**Lung lipid profile of sedentary adult male Fischer 344 rats by positive-mode LC-MS (1 to 210 of 420)**

This sample comes from the lungs of adult male F344 rats kept as sedentary controls alongside an 8-week progressive treadmill training programme. The controls were handled on the same schedule as trained rats but stood on a treadmill that did not move. Powdered lung was extracted with isopropanol and analysed by untargeted reversed-phase LC-MS lipidomics in positive ion mode.

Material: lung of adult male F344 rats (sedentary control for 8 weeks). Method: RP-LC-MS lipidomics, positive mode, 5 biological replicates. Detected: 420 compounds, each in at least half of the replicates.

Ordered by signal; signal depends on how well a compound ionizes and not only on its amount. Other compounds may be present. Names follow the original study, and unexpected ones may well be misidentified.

PC 32:0; PC 32:1; PC 34:1; PC 34:2; PC 36:4; PC 38:4; TG 52:3; TG 52:1; PC 30:0; TG 52:2; TG 18:1_18:1_18:2; SM 34:1;O2; TG 54:3; PC 36:2; NAE 18:0; TG 16:1_18:1_18:2; TG 18:1_18:2_18:2; PC 36:1; TG 50:2; PC 34:0; TG 16:0_16:0_18:1; SM 40:1;O2; SM 42:2;O2; Carnitine; SM 42:1;O2; CAR 2:0; PC 31:0; PC O-32:1; PC 38:5; LPC 18:0.
PC O-36:5; PC 38:6; TG 54:2; PE O-18:1/20:4; PC 36:3; PE O-16:1/20:4; PE 18:0_20:4; LPC 16:0; TG 50:3; PC O-32:0; SM 42:3;O2; PC 32:2; PC 34:3; SM 38:1;O2; PE O-16:1/22:4; PC O-38:5; PC O-34:1; PC O-36:4; SM 40:2;O2; TG 16:0_18:1_22:4; TG 56:6; PC 36:5; PC 33:0; PC 33:1; PE O-18:2/20:4 or PE O-16:1/22:5; PC 40:4; TG 54:1; PE 16:0_20:4; PC 30:1; PE 18:1_20:4.
PC 40:5; TG 56:7; TG 16:0_16:0_16:0 or TG 14:0_16:0_18:0; PE O-16:1/18:1 or PE O-18:2/16:0; PE O-18:1/22:4; PC 38:3; TG 54:5; PE O-16:1/22:6; PC O-38:4; PC O-34:2; TG 48:1; PS 18:0_20:4; PC O-38:6; TG 16:0_18:2_20:4; SM 36:1;O2; TG 14:0_16:0_18:2 or TG 14:0_16:1_18:1; TG 56:4; PC 37:4; PE 18:0_22:4; TG 56:3; TG 16:0_16:0_18:0; SM 34:0;O2; DG 18:0_20:4; PS 40:4; TG 16:0_18:2_18:3; PC 40:6; TG 16:1_16:1_18:2; TG 18:0_18:1_22:6; PC 35:1; SM 35:1;O2.
Cer 18:1;O2/24:0; TG 16:1_18:2_18:2; PE O-18:1/22:5; PE 18:0_18:2; SM 41:1;O2; Glycerophosphocholine; TG 52:4; PE 36:1; TG 53:3; SM 34:1;O3; PC 31:1; PE 34:1; PE O-18:1/22:6; PC 38:2; PC 34:4; PE 40:5; SM 38:2;O2; PC 40:8; PE 34:2; SM 36:0;O2; PE O-18:1/18:1; PC 32:3; TG 51:3; PC 28:0; TG 51:2; SM 34:2;O2; PE 38:6; PC O-34:0; TG 54:4; TG 56:2.
TG 16:0_18:1_22:6; PE 40:6; TG 53:4; PE O-18:2/22:4; TG 18:2_18:2_22:4; TG 53:2; PE O-37:5; TG 18:2_18:2_20:4; CAR 16:0; TG 58:9; PC 35:2; PE O-18:2/18:1; TG 56:8; TG 58:8; PC 40:7; TG 58:6; PC 36:0; TG 18:2_18:2_18:3; PC 38:1; TG 48:3; PE 36:3; TG 49:2; PC 40:2; PG 36:2; PS 40:5; PE O-18:2/22:6; TG 16:0_16:0_22:6; TG 16:0_16:0_20:0; LPC 18:1; CE 20:4.
PG 36:4; TG 15:0_16:0_18:0 or TG 16:0_16:0_17:1 or TG 16:0_16:1_17:0; Cholesterol; LPC 18:2; PC O-30:0; CAR 4:0; Cer 18:1;O2/22:0; TG 54:6; CAR 18:1; TG 18:0_18:0_20:4; PS 36:2; TG 58:4; PC O-38:7; Cer 18:2;O2/24:0; SM 41:2;O2; NAE 17:0; PC 39:4; TG 58:5; Cer 18:1;O2/16:0; SM 36:2;O2; Cer 18:1;O2/24:1; PC O-40:6; TG 58:3; PC 42:5; PC 40:1; PC O-40:4; SM 39:1;O2; PC 35:4; PS 40:6; DG 18:0_18:2.
PE O-38:4; TG 14:0_16:0_16:0 or TG 12:0_16:0_18:0; PE O-36:4; DG 16:0_18:2; DG 16:0_18:1; TG 12:0_16:0_18:1 or TG 10:0_18:0_18:1 or TG 14:0_16:0_16:1; PC O-36:3; DG 18:1_18:2; SM 42:0;O2; PE 18:0_20:3; TG 55:4; PC 41:3; TG 55:2; PE 38:5; TG 54:7; TG 53:1; TG 55:3; CAR 18:0; PE 40:7; LPC 20:4; PC 37:2; CAR 3:0; PC O-40:7; Sphingosine; TG 46:2; PE O-18:2/22:5; DG 18:1_20:4; TG 18:0_20:4_22:6; PC 42:4; DG 18:0_22:4.

The most intense features are phosphatidylcholines, especially PC 32:0, consistent with dipalmitoyl-PC from pulmonary surfactant, followed by PC 32:1 and PC 34:1. Because choline lipids ionize strongly in positive mode, their ranking overstates them relative to other classes. N-stearoylethanolamine (NAE 18:0) is notably intense among the minor lipid classes.